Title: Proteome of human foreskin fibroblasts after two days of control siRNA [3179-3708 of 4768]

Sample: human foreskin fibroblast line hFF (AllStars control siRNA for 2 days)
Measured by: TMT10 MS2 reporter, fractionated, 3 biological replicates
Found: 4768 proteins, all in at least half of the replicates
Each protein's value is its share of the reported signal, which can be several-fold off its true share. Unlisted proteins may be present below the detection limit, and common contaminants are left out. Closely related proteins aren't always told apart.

CHP1 | 34 ppm
ZFPL1 | 34 ppm
GCLC | 34 ppm
DVL2 | 34 ppm
RNF214 | 34 ppm
RAB5B | 34 ppm
VPS26B | 34 ppm
SEC23B | 34 ppm
PYCARD | 34 ppm
DOHH | 34 ppm
VPS51 | 34 ppm
EPN2 | 34 ppm
GPX7 | 34 ppm
LZTFL1 | 34 ppm
NAA35 | 34 ppm
TRAPPC13 | 34 ppm
CPT2 | 34 ppm
AFG2A | 34 ppm
ATG16L1 | 34 ppm
MKRN2 | 34 ppm
MTPN | 34 ppm
LAMTOR3 | 33 ppm
PIGK | 33 ppm
CALCOCO2 | 33 ppm
CCDC90B | 33 ppm
ATE1 | 33 ppm
TPP1 | 33 ppm
SAMD4B | 33 ppm
NT5C3A | 33 ppm
WBP2 | 33 ppm
PSMG1 | 33 ppm
PPP1R21 | 33 ppm
CSNK1G1/CSNK1G2/CSNK1G3 | 33 ppm
APIP | 33 ppm
MMS19 | 33 ppm
TEX264 | 33 ppm
AGK | 33 ppm
ARL2BP | 33 ppm
NUDT2 | 33 ppm
PLP2 | 33 ppm
GOSR2 | 33 ppm
PHLDA3 | 33 ppm
RPE/RPEL1 | 33 ppm
SREK1 | 33 ppm
SPRYD4 | 33 ppm
AAR2 | 33 ppm
ISY1 | 33 ppm
TMED1 | 33 ppm
HLA-B | 32 ppm
THOC3 | 32 ppm
ABHD14B | 32 ppm
METTL9 | 32 ppm
ARHGEF18 | 32 ppm
PCLAF | 32 ppm
YTHDC1 | 32 ppm
VMA12 | 32 ppm
TOMM5 | 32 ppm
LARP1B | 32 ppm
CEP44 | 32 ppm
SMAP2 | 32 ppm
LSM8 | 32 ppm
ITFG1 | 32 ppm
CDIPT | 32 ppm
RANBP6 | 32 ppm
FIS1 | 32 ppm
ZNRD2 | 32 ppm
TMCO1 | 32 ppm
DHCR7 | 32 ppm
TTC39C | 32 ppm
LSM1 | 32 ppm
RBMS2 | 32 ppm
MRPL51 | 32 ppm
KIF1C | 32 ppm
CPNE2 | 31 ppm
ALS2 | 31 ppm
CEMIP2 | 31 ppm
MAP3K4 | 31 ppm
STRN3 | 31 ppm
ABRAXAS2 | 31 ppm
IPO11 | 31 ppm
RCOR1 | 31 ppm
PCF11 | 31 ppm
VCPIP1 | 31 ppm
ELOVL1 | 31 ppm
MOB3A | 31 ppm
VAV2 | 31 ppm
TRAM1 | 31 ppm
PDE4DIP | 31 ppm
PTDSS1 | 31 ppm
GALNT6 | 31 ppm
GIGYF1 | 31 ppm
FOCAD | 31 ppm
PANK4 | 31 ppm
ALG2 | 31 ppm
LPCAT1 | 31 ppm
ARSB | 31 ppm
PPP6R2 | 31 ppm
CFDP1 | 31 ppm
YIPF3 | 31 ppm
PLAU | 31 ppm
COA3 | 31 ppm
VPS37B | 31 ppm
MRPL53 | 31 ppm
GCSH | 30 ppm
MTCH2 | 30 ppm
VAMP5 | 30 ppm
KIAA2013 | 30 ppm
OGFOD1 | 30 ppm
SPR | 30 ppm
SQLE | 30 ppm
HCCS | 30 ppm
PLEKHA8/PLEKHA3 | 30 ppm
SNRNP27 | 30 ppm
EEF2K | 30 ppm
GMPR2 | 30 ppm
HMGN3 | 30 ppm
MAPKAPK5 | 30 ppm
TBC1D5 | 30 ppm
TPX2 | 30 ppm
GPR107 | 30 ppm
NAGLU | 30 ppm
WDR4 | 30 ppm
RAF1 | 30 ppm
RAB3D | 30 ppm
PAK1 | 30 ppm
GLA | 30 ppm
TAOK2 | 30 ppm
BIRC6 | 30 ppm
CTCF | 29 ppm
CAPN5 | 29 ppm
VAT1L | 29 ppm
TMEM87B | 29 ppm
VPS37A | 29 ppm
TMEM147 | 29 ppm
WTAP | 29 ppm
TPRG1L | 29 ppm
FLYWCH2 | 29 ppm
MRPL54 | 29 ppm
ASCC2 | 29 ppm
ZNF185 | 29 ppm
GPSM1 | 29 ppm
OTULIN | 29 ppm
NUP35 | 29 ppm
SSNA1 | 29 ppm
TELO2 | 29 ppm
PDZD11 | 29 ppm
SMAD4 | 29 ppm
CYTH3/CYTH1/CYTH2 | 29 ppm
NCAPD3 | 29 ppm
CENPB | 29 ppm
SP1 | 29 ppm
CRIM1 | 29 ppm
ESF1 | 29 ppm
TXNIP | 29 ppm
MOSPD2 | 29 ppm
NEDD4 | 29 ppm
PIGS | 29 ppm
ZMAT2 | 29 ppm
GALK2 | 29 ppm
RAMAC/RAMACL | 29 ppm
SAR1B | 29 ppm
STX6 | 29 ppm
HS1BP3 | 29 ppm
YIF1B | 29 ppm
CCDC71L | 29 ppm
ZNF598 | 29 ppm
PCOLCE | 29 ppm
MZT2B/MZT2A | 28 ppm
MFSD10 | 28 ppm
ZC2HC1A | 28 ppm
BCAR1 | 28 ppm
CDK12/CDK13 | 28 ppm
SMYD5 | 28 ppm
PIPSL | 28 ppm
DNAJC1 | 28 ppm
TXNL4A | 28 ppm
COG1 | 28 ppm
UBE3A | 28 ppm
CNPY2 | 28 ppm
PRKD2 | 28 ppm
VPS13C | 28 ppm
B4GALT1 | 28 ppm
DVL3 | 28 ppm
EGLN1 | 28 ppm
MROH1 | 28 ppm
POLR1A | 28 ppm
ADH1B/ADH1A/ADH1C | 28 ppm
GAMT | 28 ppm
PTGIS | 28 ppm
ENDOG | 28 ppm
CAMSAP2 | 28 ppm
SCD | 28 ppm
QTRT2 | 28 ppm
TRIM56 | 28 ppm
ORC2 | 28 ppm
PPP2CB | 28 ppm
DNAAF5 | 28 ppm
ACADSB | 28 ppm
KRI1 | 28 ppm
AARSD1 | 28 ppm
BOP1 | 28 ppm
CLDN11 | 28 ppm
PGP | 28 ppm
WDR46 | 28 ppm
IQSEC1 | 28 ppm
MRPL2 | 28 ppm
BLM | 28 ppm
ATXN3 | 27 ppm
VPS36 | 27 ppm
EPPK1 | 27 ppm
CCNB1 | 27 ppm
LRRC8C | 27 ppm
CYLD | 27 ppm
CNOT4 | 27 ppm
GATD1 | 27 ppm
GTF3C3 | 27 ppm
TIMM21 | 27 ppm
BLVRB | 27 ppm
GTF2E2 | 27 ppm
NUP54 | 27 ppm
CERS5/CERS6 | 27 ppm
SLC4A7 | 27 ppm
VPS25 | 27 ppm
PLXNA2 | 27 ppm
PTS | 27 ppm
XAB2 | 27 ppm
INPP1 | 27 ppm
SPECC1 | 27 ppm
GADD45GIP1 | 27 ppm
TRAF2 | 27 ppm
IFI35 | 27 ppm
ISOC1 | 27 ppm
HIKESHI | 27 ppm
CWF19L1 | 27 ppm
DKK1/DKK2 | 27 ppm
UBE2D1/UBE2D4 | 27 ppm
YARS2 | 27 ppm
RAB8B | 27 ppm
NDUFB5 | 27 ppm
NMRAL1 | 27 ppm
HACL1 | 27 ppm
RAB43 | 27 ppm
GJA1 | 27 ppm
STK26 | 27 ppm
DHRS1 | 27 ppm
COIL | 27 ppm
SLC4A1AP | 27 ppm
THOC1 | 27 ppm
SHOC2 | 27 ppm
UBE2J1 | 27 ppm
GCC1 | 27 ppm
CHID1 | 27 ppm
MRPS34 | 27 ppm
RBBP9 | 27 ppm
MED20 | 27 ppm
CERT1 | 26 ppm
ODR4 | 26 ppm
TP53RK | 26 ppm
CSF1 | 26 ppm
STXBP5 | 26 ppm
SCAF8 | 26 ppm
ACOT1/ACOT2 | 26 ppm
TMEM115 | 26 ppm
SNRPE | 26 ppm
NDUFB8 | 26 ppm
DNPH1 | 26 ppm
CDK17 | 26 ppm
CTPS2 | 26 ppm
COMMD3-BMI1 | 26 ppm
NELFB | 26 ppm
DCAF6 | 26 ppm
ZNF318 | 26 ppm
HSDL1 | 26 ppm
NTM | 26 ppm
OCRL | 26 ppm
WDFY1 | 26 ppm
SNAPC4 | 26 ppm
MTHFD2 | 26 ppm
SGSH | 26 ppm
PRTFDC1 | 26 ppm
NOL11 | 26 ppm
MYL6B | 26 ppm
UTP6 | 26 ppm
KDM3B | 26 ppm
TBCEL | 26 ppm
ARMC8 | 26 ppm
RABGGTB | 26 ppm
BLOC1S1 | 26 ppm
FOXRED1 | 26 ppm
ENY2 | 26 ppm
TK2 | 26 ppm
RPP30 | 26 ppm
RHOT1 | 26 ppm
KGD4 | 26 ppm
ARMCX2 | 26 ppm
PRRX1 | 26 ppm
PPWD1 | 25 ppm
LIMD1 | 25 ppm
VRK2 | 25 ppm
TCP11L1 | 25 ppm
GOLGA1 | 25 ppm
HTT | 25 ppm
VKORC1L1 | 25 ppm
RHBDF1 | 25 ppm
HGFAC | 25 ppm
SH3PXD2A | 25 ppm
SLC4A4 | 25 ppm
APPL1 | 25 ppm
PPP2R5A | 25 ppm
PPIL3 | 25 ppm
TMEM97 | 25 ppm
MDC1 | 25 ppm
NDUFA11 | 25 ppm
PDCL | 25 ppm
COG6 | 25 ppm
JAM3 | 25 ppm
HRAS | 25 ppm
ZFP36L2 | 25 ppm
EPDR1 | 25 ppm
PPP4R1 | 25 ppm
ARHGAP22 | 25 ppm
MTHFS | 25 ppm
PLXND1 | 25 ppm
SYNPO2 | 25 ppm
PC | 25 ppm
JUND | 25 ppm
ENSA | 25 ppm
HSPB8 | 25 ppm
CDH13 | 25 ppm
SEC61G | 25 ppm
ICMT | 25 ppm
GDE1 | 25 ppm
STC2 | 25 ppm
UTP14A | 25 ppm
DPH5 | 25 ppm
GOLM2 | 25 ppm
HABP4 | 24 ppm
NUF2 | 24 ppm
HDHD5 | 24 ppm
MRPL16 | 24 ppm
RASAL2 | 24 ppm
NFATC4 | 24 ppm
IFT25 | 24 ppm
AVEN | 24 ppm
PKN1 | 24 ppm
DNASE2 | 24 ppm
TGOLN2 | 24 ppm
NTMT1 | 24 ppm
LMOD1 | 24 ppm
WNT5B | 24 ppm
MRPL10 | 24 ppm
TRAPPC8 | 24 ppm
ZNF512 | 24 ppm
GALNT10/GALNTL6 | 24 ppm
VTI1B | 24 ppm
TUBGCP4 | 24 ppm
NOVA2/NOVA1 | 24 ppm
CDCP1 | 24 ppm
DHX57 | 24 ppm
PPP3CB | 24 ppm
SPRYD7 | 24 ppm
CYB5R2 | 24 ppm
MIA2 | 24 ppm
MAD1L1 | 24 ppm
TVP23B/TVP23C | 24 ppm
CHAMP1 | 24 ppm
BIN3 | 24 ppm
PIK3C2A | 24 ppm
EIF2D | 24 ppm
KYAT1 | 24 ppm
TRAPPC4 | 24 ppm
ITPRID2 | 24 ppm
PEX19/DCAF8 | 24 ppm
HS2ST1 | 24 ppm
LIX1L | 23 ppm
PCYT2 | 23 ppm
SCAMP3 | 23 ppm
PPP1R14B | 23 ppm
TMOD2 | 23 ppm
MRRF | 23 ppm
CRYZL1 | 23 ppm
BUD31 | 23 ppm
SMAD5/SMAD1 | 23 ppm
UBE2S | 23 ppm
PPM1B | 23 ppm
ABHD12 | 23 ppm
MRPS15 | 23 ppm
MRPL9 | 23 ppm
CHLSN | 23 ppm
AKR1B10/AKR1B15 | 23 ppm
MASP1 | 23 ppm
NECAP1 | 23 ppm
ATP7B | 23 ppm
NDC1 | 23 ppm
MPDU1 | 23 ppm
ZNF593 | 23 ppm
CLPB | 23 ppm
THBS4 | 23 ppm
KIF13A | 23 ppm
SLC9A7 | 23 ppm
HMBS | 23 ppm
PHF10 | 23 ppm
CLPTM1L | 23 ppm
HDHD2 | 23 ppm
NFYC | 23 ppm
GAS6 | 23 ppm
NOTCH3 | 23 ppm
CDKN1A | 23 ppm
WWP2 | 23 ppm
GALE | 23 ppm
RABEP2 | 23 ppm
TUBB1 | 23 ppm
BRD2 | 23 ppm
BACC1 | 23 ppm
LSM7 | 23 ppm
SCARB1 | 23 ppm
AK6 | 23 ppm
FAM162A | 23 ppm
IWS1 | 23 ppm
B2M | 23 ppm
POLR2E | 23 ppm
MMGT1 | 23 ppm
AKAP11 | 23 ppm
MARCKSL1 | 23 ppm
WIPF1 | 22 ppm
AKR1D1 | 22 ppm
TAP1 | 22 ppm
ITGA1 | 22 ppm
SUPV3L1 | 22 ppm
UBXN7 | 22 ppm
MAK16 | 22 ppm
LPIN1 | 22 ppm
USP24 | 22 ppm
STEAP3 | 22 ppm
CPSF4 | 22 ppm
MKKS | 22 ppm
STK3 | 22 ppm
NUCB2 | 22 ppm
ASAH1 | 22 ppm
ARHGEF17 | 22 ppm
MB21D2 | 22 ppm
SRSF4 | 22 ppm
MIEN1 | 22 ppm
DLG1 | 22 ppm
LTBP2 | 22 ppm
C19orf25 | 22 ppm
SMAP | 22 ppm
POLE3 | 22 ppm
CLCN7 | 22 ppm
EXOSC2 | 22 ppm
RBM15 | 22 ppm
GARRE1 | 22 ppm
LSM3 | 22 ppm
ALG1 | 22 ppm
DDX10 | 22 ppm
TMEM126A | 22 ppm
ZC3H18 | 22 ppm
AP1G2 | 22 ppm
GTF2A1 | 22 ppm
TRPV2 | 22 ppm
UHRF2 | 22 ppm
TOMM22 | 22 ppm
ALDH16A1 | 22 ppm
SPAG7 | 21 ppm
ARRB1 | 21 ppm
PAMR1 | 21 ppm
DIS3L2 | 21 ppm
COX19 | 21 ppm
UPP1 | 21 ppm
IRF2BP1 | 21 ppm
PSMB9 | 21 ppm
MEN1 | 21 ppm
GABARAP | 21 ppm
STBD1 | 21 ppm
NOL10 | 21 ppm
KTI12 | 21 ppm
ATP2A1 | 21 ppm
UBE2F | 21 ppm
TM9SF1 | 21 ppm
HDDC3 | 21 ppm
PSG5 | 21 ppm
BRI3BP | 21 ppm
TRMT1 | 21 ppm
MRPS30 | 21 ppm
NMI | 21 ppm
NR2F2/NR2F1 | 21 ppm
SLC35F6 | 21 ppm
IFT20 | 21 ppm
PPP4C | 21 ppm
ATP6V1F | 21 ppm
UTP18 | 21 ppm
SCFD2 | 21 ppm
THOC5 | 21 ppm
CD99L2 | 21 ppm
KIF15 | 21 ppm
TMEM47 | 21 ppm
BOD1 | 21 ppm
CRYBG1 | 21 ppm
TAOK3 | 21 ppm
TSC2 | 21 ppm
ZFYVE21 | 21 ppm
CDKN2AIP | 21 ppm
MGMT | 21 ppm
BAZ1A | 21 ppm
CD2BP2 | 21 ppm
PCDHGA11/PCDHGA1/PCDHGA5/… | 21 ppm
DIDO1 | 21 ppm
MCU | 21 ppm
SELENOH | 21 ppm
COX7C | 21 ppm
WDR75 | 20 ppm
DTNBP1 | 20 ppm
POLA2 | 20 ppm
TXNRD2 | 20 ppm
RUNX1 | 20 ppm
PDE5A | 20 ppm
ZNF462 | 20 ppm
FAM107B | 20 ppm
RNF40 | 20 ppm
RIOK3 | 20 ppm
FBXO22 | 20 ppm
REEP3 | 20 ppm
CDC23 | 20 ppm
MALT1 | 20 ppm
KIF1B | 20 ppm
COL2A1 | 20 ppm
UBQLN2 | 20 ppm
EMG1 | 20 ppm
ELMOD2 | 20 ppm
ISOC2 | 20 ppm